# Aedes aegypti 5572075, Secreted protein [Q17KD0]

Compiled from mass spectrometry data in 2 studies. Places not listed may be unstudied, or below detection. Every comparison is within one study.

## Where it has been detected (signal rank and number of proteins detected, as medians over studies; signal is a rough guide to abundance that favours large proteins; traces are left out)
larva [rank 35 of 860 (1 study)]
adult female [rank 54 of 450 (1 study)]
midgut [rank 930 of 2900 (1 study)]

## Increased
10 mM hemin for 24 h vs untreated — whole fourth-instar larvae of Aedes aegypti Rockefeller strain — 2.7x (n=3)